Title: Pseudomonas aeruginosa lrp (Leucine-responsive regulatory protein) [Q9HTP6]

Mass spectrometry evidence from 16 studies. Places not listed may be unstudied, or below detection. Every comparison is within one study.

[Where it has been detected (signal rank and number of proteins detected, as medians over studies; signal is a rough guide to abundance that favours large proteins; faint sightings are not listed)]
* cultured cells (Pseudomonas aeruginosa with Pseudomonas phage WCHPA-P1)  rank 680 of 3400 (1 study)
* cultured cells (Pseudomonas aeruginosa with Pseudomonas phage phiKZ)  rank 1000 of 3000 (2 studies, 1000 to 1100)
* cultured cells  rank 1000 of 2800 (12 studies, middle half 820 to 1300)
* intracellular in epithelial cells (Pseudomonas aeruginosa with Homo sapiens)  rank 1500 of 4200 (1 study)

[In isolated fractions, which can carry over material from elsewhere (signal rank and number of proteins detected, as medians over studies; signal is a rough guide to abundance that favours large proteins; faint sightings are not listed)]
* cultured cells, extracellular vesicles  rank 290 of 1800 (1 study)
* cultured cells, polyphosphate granule-enriched pellet  rank 200 of 720 (1 study)

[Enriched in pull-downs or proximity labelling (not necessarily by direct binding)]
* heme probe IW02 vs DMSO — probe-labelled, biotin-enriched proteins from Pseudomonas aeruginosa PAO1 cells — 2.2-fold (n=4)